Title: Phospholipid-transporting ATPase 11C (Atp11c) in Mus musculus

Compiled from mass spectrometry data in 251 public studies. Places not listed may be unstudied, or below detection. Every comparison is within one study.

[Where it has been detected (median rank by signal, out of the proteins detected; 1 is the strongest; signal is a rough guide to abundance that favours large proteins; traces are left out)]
- primary hepatocytes	no. 750 of 4900 (2 studies, 240 to 1300)
- mesangial cells	no. 680 of 3500 (1 study)
- hepatocytes	no. 740 of 3900 (5 studies, 350 to 1900)
- liver	no. 850 of 4800 (91 studies, middle half 570 to 1200)
- forebrain	no. 1100 of 7600 (1 study)
- liver sinusoidal endothelial cells	no. 1100 of 6500 (1 study)
- liver endothelial cells	no. 950 of 4100 (1 study)
- kidney glomerulus	no. 1400 of 8800 (1 study)
- olfactory bulb	no. 940 of 3600 (1 study)
- brain endothelial cells	no. 1100 of 4900 (4 studies, 1100 to 1800)
- liver-recruited macrophages	no. 1300 of 4600 (1 study)
- glomerular endothelial cells	no. 1300 of 4000 (1 study)
- glomeruli	no. 2000 of 9700 (1 study)
- fetal liver HSPCs	no. 1200 of 3800 (1 study)
- podocytes	no. 1300 of 3500 (1 study)
- cancer-associated fibroblasts	no. 1900 of 5500 (1 study)
- peritoneal macrophages	no. 2200 of 6800 (1 study)
- glomerulus	no. 1700 of 4100 (2 studies, 690 to 2700)
- lung neutrophils	no. 1700 of 4200 (1 study)
- mini-oocytes	no. 2200 of 6000 (1 study)
- spermatocytes	no. 2400 of 7000 (1 study)
- primary neurons	no. 2800 of 9200 (1 study)
- tenocytes	no. 2400 of 6200 (1 study)
- full-grown oocytes	no. 1900 of 3800 (2 studies, 1800 to 2000)
- bone marrow neutrophils	no. 1900 of 3800 (2 studies, 1400 to 2400)
- activated CD4+ T cells	no. 2100 of 4600 (2 studies, 1800 to 2400)
- muscle	no. 1800 of 3500 (1 study)
- brown adipose tissue	no. 2700 of 6300 (2 studies, 1400 to 3900)
- B cells	no. 2800 of 6800 (2 studies, 1500 to 4000)
- splenic red pulp macrophages	no. 2800 of 6400 (1 study)
- peritoneal exudate cells	no. 2400 of 4700 (1 study)
- subcutaneous adipose tissue	no. 3300 of 8700 (1 study)
- MH22a cells	no. 2900 of 6300 (1 study)
- primary myoblasts	no. 2800 of 6000 (1 study)
- subcutaneous white adipose tissue	no. 3000 of 7100 (2 studies, 2200 to 3900)
- peritoneal mast cells	no. 2500 of 4700 (1 study)
- late 2-cell embryo	no. 2700 of 5200 (2 studies, 2300 to 3000)
- MII oocytes	no. 2700 of 5200 (2 studies, 2400 to 3000)
- ML-1 cells	no. 3100 of 7000 (1 study)
- naive CD8+ T cells	no. 2500 of 4300 (1 study)
- oocytes	no. 2300 of 3700 (3 studies, 2100 to 3000)
- GT1-7 cells	no. 2500 of 4200 (1 study)
- heart	no. 2700 of 5100 (2 studies, 1800 to 3700)
- embryo head	no. 3300 of 7400 (1 study)
- late 1-cell embryo	no. 2800 of 5200 (2 studies, 2500 to 3100)
- lung	no. 3200 of 6500 (10 studies, middle half 2200 to 4200)
- kidney	no. 3100 of 6000 (11 studies, middle half 2800 to 3900)
- fibroblasts	no. 3600 of 7900 (1 study)
- T-cell blasts	no. 2600 of 4100 (1 study)
- IMG microglial cells	no. 3500 of 7700 (2 studies, 2800 to 4200)
- naive CD4+ T cells	no. 2700 of 4500 (1 study)
- T cells	no. 3200 of 6100 (1 study)
- visceral adipose tissue	no. 3900 of 8700 (1 study)
- N9 microglia	no. 3300 of 6300 (1 study)
- CD4+ T cells	no. 3500 of 7200 (4 studies, 1600 to 4100)
- lymph node T cells	no. 3600 of 7000 (1 study)
- stomach	no. 3700 of 7400 (2 studies, 2400 to 4900)
- bone marrow-derived macrophages	no. 3600 of 7100 (4 studies, 2200 to 4400)
- cortical astrocytes	no. 3500 of 6500 (1 study)
- thalamus	no. 4100 of 8800 (1 study)
- microglia	no. 3400 of 6000 (5 studies, 1600 to 4200)
- blastocyst	no. 3200 of 5100 (2 studies, 2900 to 3400)
- CD8+ T cells	no. 3800 of 7400 (6 studies, 2300 to 5300)
- pluripotent stem cells	no. 3800 of 7000 (1 study)
- gonadal white adipocytes	no. 4000 of 7600 (1 study)
- kidney tubules	no. 3500 of 6100 (2 studies, 3500 to 3600)
- adipose tissue	no. 3700 of 6500 (1 study)
- embryonic stem cells	no. 3900 of 7200 (2 studies, 3500 to 4300)
- natural killer cells	no. 3200 of 4600 (1 study)
- dentate gyrus	no. 3200 of 4700 (1 study)
- AML cells	no. 3500 of 5600 (1 study)
- Ba/F3 cells	no. 3400 of 5300 (2 studies, 3300 to 3500)
- spinal cord macrophages	no. 4300 of 8400 (1 study)
- blood progenitor cells	no. 4300 of 8300 (1 study)
- preosteoclasts	no. 3600 of 5600 (1 study)
- brain	no. 4500 of 8500 (4 studies, 2600 to 5000)
- pancreas	no. 4200 of 7400 (2 studies, 3900 to 4500)
- bone marrow	no. 4300 of 7600 (2 studies, 4000 to 4500)
- B16 cells	no. 3700 of 5600 (1 study)
- hippocampus	no. 4100 of 7000 (4 studies, 3500 to 5500)
- hematopoietic progenitor cells	no. 4000 of 6600 (1 study)
- spleen	no. 4500 of 8200 (6 studies, 1900 to 6300)
- colon epithelium (Mus musculus with Citrobacter rodentium)	no. 4000 of 6300 (1 study)
- gonadal adipose tissue	no. 4000 of 6400 (1 study)
- ovary	no. 4200 of 6900 (2 studies, 3700 to 4700)
- somites	no. 4400 of 7500 (1 study)
- cortical neurons	no. 4400 of 7700 (2 studies, 4200 to 4600)
- striatum	no. 4600 of 8300 (2 studies, 4200 to 5100)
- colon epithelial cells	no. 4100 of 6200 (2 studies, 3000 to 5100)
- lung tumor	no. 3900 of 5500 (1 study)
- spermatogonia	no. 4500 of 7300 (1 study)
- anterior presomitic mesoderm	no. 4600 of 7500 (1 study)
- thoracic aorta	no. 4700 of 7900 (1 study)
- blood myeloid cells	no. 4100 of 6000 (1 study)
- NSC-34 cells	no. 4200 of 6300 (1 study)
- testis	no. 4500 of 7200 (1 study)
- cytotoxic T cells	no. 4300 of 6600 (1 study)
- embryonic fibroblasts	no. 4500 of 6900 (9 studies, middle half 4100 to 4900)
- round spermatids	no. 4600 of 7000 (1 study)
- cultured microglia	no. 4700 of 7000 (1 study)
- B16-F10 cells	no. 4800 of 7400 (1 study)
- posterior presomitic mesoderm	no. 5000 of 7400 (1 study)
- spinal cord	no. 4800 of 6900 (1 study)
- cerebral cortex	no. 5400 of 8600 (1 study)
- thymus	no. 5300 of 8000 (1 study)

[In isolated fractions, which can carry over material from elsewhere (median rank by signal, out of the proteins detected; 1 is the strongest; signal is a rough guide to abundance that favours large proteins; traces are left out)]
- spleen, integral membranes	no. 250 of 2200 (1 study)
- liver, mitochondria	no. 340 of 2300 (2 studies, 330 to 350)
- M1 myeloid leukemia cells, cell surface	no. 200 of 800 (1 study)
- T-cell blasts, T-cell immunological synaptosomes	no. 420 of 3300 (1 study)
- liver, cytoplasm	no. 630 of 6600 (1 study)
- primary hepatocytes, insoluble fraction	no. 400 of 2200 (1 study)
- liver, extracellular matrix	no. 570 of 2800 (1 study)
- T-cell blasts, exosomes	no. 610 of 3100 (1 study)
- liver, post-nuclear supernatant	no. 750 of 3800 (1 study)
- liver, membranes	no. 780 of 3500 (1 study)
- liver, nuclear extract	no. 1200 of 6500 (1 study)
- brain microvessels, microvascular fragments	no. 2600 of 9100 (1 study)

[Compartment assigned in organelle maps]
- plasma membrane	cortical neurons

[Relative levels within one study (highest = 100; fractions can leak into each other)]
- mesangial cells 100, podocytes 43, glomerular endothelial cells 41
- liver 100, kidney 13, brain 10
- liver 100, kidney 21, brain 17
- liver 100, lung 18, kidney 15, subcutaneous white adipose tissue 14, down to large intestine 6

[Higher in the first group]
- quizartinib (24 h) vs untreated [mouse Ba/F3 cells expressing FLT3-ITD with the insertion in the tyrosine kinase domain]: 1.8× (n=4)
- wild-type C. rodentium-attached cells (6 dpi) vs uninfected [EpCAM+ colonic epithelial cells sorted from distal colon of C57BL/6 mice]: 1.3× (n=3)
- CRM12 C. rodentium-attached cells (6 dpi) vs uninfected [EpCAM+ colonic epithelial cells sorted from distal colon of C57BL/6 mice]: 1.3× (n=3)
- day 3 vs day 0 of reprogramming, wild-type [mouse embryonic fibroblasts and early iPSC colonies during reprogramming with Yamanaka factors]: 1.6× (n=3)
- day 3 vs day 0 of reprogramming, CYLD-deficient [mouse embryonic fibroblasts and early iPSC colonies during reprogramming with Yamanaka factors]: 2× (n=3)
- 4 weeks vs 1 week of age [kidney of C57BL/6J mice]: 1.5× (n=10)
- 4 weeks vs 1 week of age [liver of C57BL/6J mice]: 3.9× (n=10)
- p62 S351A knock-in vs p62 wild type, both with hepatocyte Atg7 knockout [cytoplasmic fraction of livers from 3-month-old C57BL/6 mice]: 3×
- p62 T352A knock-in vs p62 wild type, both with hepatocyte Atg7 knockout [cytoplasmic fraction of livers from 3-month-old C57BL/6 mice]: 4.2×
- 24 h 2D culture of primary hepatocytes vs whole liver [primary hepatocytes isolated from liver of adult male C57BL/6NTac mice and 2D-cultured vs liver of adult male C57BL/6NTac mice]: 5.2× (n=8)
- Pkp2 conditional knockout vs control [right ventricle of mice]: 1.3× (n=5)
- round spermatids vs late diplotene spermatocytes [sorted male germ cells from mouse testis]: 3.5× (n=3)
- zygotene vs leptotene spermatocytes [sorted male germ cells from mouse testis]: 2.2× (n=3)

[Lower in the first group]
- obese vs lean mice, ultracentrifugation-isolated AdEVs [adipocyte-derived extracellular vesicles from epididymal white adipose tissue of male C57BL/6J mice, isolated by ultracentrifugation]: 3.3× (n=4)
- obese vs lean mice, SEC-isolated AdEVs [adipocyte-derived extracellular vesicles from epididymal white adipose tissue of male C57BL/6J mice, isolated by size-exclusion chromatography]: 4.1× (n=4)
- activated vs naive [primary B cells from mouse lymph nodes]: 2.4× (n=3)
- anti-CD40 + IL-4 (40 h) vs naive [B cells purified from lymph nodes of adult C57BL/6 mice]: 1.6× (n=3)
- anti-IgM (40 h) vs naive [B cells purified from lymph nodes of adult C57BL/6 mice]: 1.9× (n=3)
- anti-IgM + anti-CD40 (40 h) vs naive [B cells purified from lymph nodes of adult C57BL/6 mice]: 1.7× (n=3)
- anti-IgM + anti-CD40 + IL-4 (40 h) vs naive [B cells purified from lymph nodes of adult C57BL/6 mice]: 1.7× (n=3)
- anti-IgM + IL-4 (40 h) vs naive [B cells purified from lymph nodes of adult C57BL/6 mice]: 1.8× (n=3)
- blastocyst vs full-grown oocyte [blastocysts from C57BL/6J female x PWK/PhJ male mice, cultured in vitro from 8-cell embryos vs full-grown oocytes of C57BL/6J female mice]: 2× (n=2)
- Mtch2 siRNA knockdown vs control siRNA [mitochondria isolated from immortalized mouse brown adipocytes differentiated in culture]: 1.7× (n=4)
- unilateral ureteral obstruction vs sham operation [kidney of adult mice]: quantified only in Sham (n=5)
- DEN-induced tumor vs saline-treated liver [mitochondria isolated from liver of adult C3H/HeJ mice]: 5.3× (n=8)
- DEN-induced tumor vs nontumor tissue of DEN-treated mice [mitochondria isolated from liver of adult C3H/HeJ mice]: 4.6× (n=9)
- SEKI melanoma xenograft cachexia vs tumour-free controls, males [liver of BALB/c nude mice]: 1.4× (n=2)
- CCl4 vs olive oil control [liver of male C57BL/6 mice]: 1.8× (n=3)
- NRF1 knockout vs control [liver of adult C57BL/6 mice]: 1.9× (n=12)
- hepatocyte Tsc1 knockout with RagA GTP vs wild type [livers of adult female mice after 24 h fasting]: 1.6× (n=4)
- advanced NASH (fibrotic) vs normal [liver of mice]: 1.6× (n=8)
- liver-specific Lonp1 knockout vs wild type [liver of mice]: 3× (n=3)
- hepatocyte-specific Atg7 knockout vs control [cytoplasmic fraction of livers from 3-month-old C57BL/6 mice]: 5.3×
- high-fat diet vs normal chow diet [liver of mice]: 2× (n=8)
- lean-mouse adipocyte EVs (ultracentrifugation) vs vehicle [SILAC heavy-labelled mouse MIN6 insulinoma cells]: 1.8× (n=4)
- early diplotene vs late pachytene spermatocytes [sorted male germ cells from mouse testis]: 1.9× (n=3)
- smooth muscle-specific LRP1 knockout vs wild type [superior mesenteric artery of 14-week-old mice]: quantified only in wild type (n=4)

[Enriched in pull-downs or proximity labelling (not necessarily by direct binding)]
- PSD95 intrabody-TurboID vs control TurboID, AppNL-G-F mice, 1 month [biotinylated proteins captured from hippocampal CA1 pyramidal neurons of mice]: quantified only in APP 1m PSD95 (n=4)
- hydroxylamine-treated vs no-hydroxylamine control, untreated cells [acyl-biotin exchange pull-downs from immortalized mouse bone marrow-derived macrophages]: quantified only in untreated HA+ (n=3)
- hydroxylamine-treated vs no-hydroxylamine control, LPS-stimulated cells [acyl-biotin exchange pull-downs from immortalized mouse bone marrow-derived macrophages]: quantified only in LPS HA+ (n=3)

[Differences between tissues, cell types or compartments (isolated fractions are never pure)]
- MoVes vs small EVs [extracellular vesicles from mouse 4T1 breast cancer cells]: 1.9× higher (n=3)
- brain capillary fraction vs whole brain lysate [Mus musculus]: 3× higher (n=4)
- isolated brain endothelial cells vs full brain tissue [Mus musculus]: 58× higher (n=4)
- kidney vs liver, ZT4 [Mus musculus nuclear extract]: 11× lower (n=3)
- kidney vs liver, ZT7 [Mus musculus nuclear extract]: 18× lower (n=3)
- lobule layer 8 vs lobule layer 1 [hepatocytes sorted by CD73 and E-cadherin from mouse liver]: 2.1× lower (n=5)
- liver vs brain [Mus musculus]: 10× higher (n=2)
- liver vs brain [Mus musculus]: 6× higher (n=2)
- lung vs liver [Mus musculus membranes]: 6.5× lower (n=3)
- lung vs liver, ZT7 [Mus musculus nuclear extract]: 9.9× lower (n=3)
- mesangial cells vs endothelial cells [Mus musculus]: 2.5× higher (n=5)
- nucleus vs cytosol [mouse neural stem cells]: 1.6× lower (n=4)
- TIS vs parental cell lysate [Mus musculus T-cell blasts]: 42× higher (n=3)
- exosomes vs parental cell lysate [Mus musculus T-cell blasts]: 31× higher (n=3)
- TIS vs parental cell lysate [Mus musculus T-cell blasts]: 41× higher (n=3)
- exosomes vs parental cell lysate [Mus musculus T-cell blasts]: 91× higher (n=3)

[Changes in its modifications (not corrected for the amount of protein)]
- S1105 phosphorylation (Q9QZW0): chronic insulin vs untreated, both insulin-stimulated [mouse 3T3-L1 adipocytes differentiated in culture]: 1.8× lower (n=4)
- S1105 phosphorylation (Q9QZW0): dexamethasone vs untreated, both unstimulated [mouse 3T3-L1 adipocytes differentiated in culture]: 1.5× lower (n=4)
- S1105 phosphorylation (Q9QZW0): HBSS starvation (1 h) vs fed DMEM, in ULK1-re-expressing cells [ULK1/ULK2 double knockout mouse embryonic fibroblasts]: 1.5× higher (n=5)
- S1105 phosphorylation (Q9QZW0): hepatocyte Lkb1 knockout vs wild type, fasted [liver of adult male fasted mice with inducible hepatocyte-specific Lkb1 deletion or Cre-negative Lkb1 flox littermate controls]: 42× lower (n=4)
- S1113 phosphorylation (Q9QZW0): long-acting glucagon analogue vs vehicle, chow diet [liver of mice]: 4.1× lower (n=4)
- S1123 phosphorylation (Q9QZW0): BCNU and auranofin (2 h) vs untreated, both stimulated with insulin [3T3-L1 adipocytes differentiated in culture from fibroblasts]: 2.4× higher (n=4)
- S1123 and/or S1126 phosphorylation (Q9QZW0): JAK2 V617F vs wild-type JAK2, both untreated [mouse Ba/F3 pro-B cells expressing JAK2]: 1.5× higher (n=4)
- Y519 phosphotyrosine (Q9QZW0): Fgfr2 lacking exon 18 vs full-length Fgfr2 [mouse NMuMG mammary epithelial cells stably expressing the indicated construct]: 6.7× higher (n=3)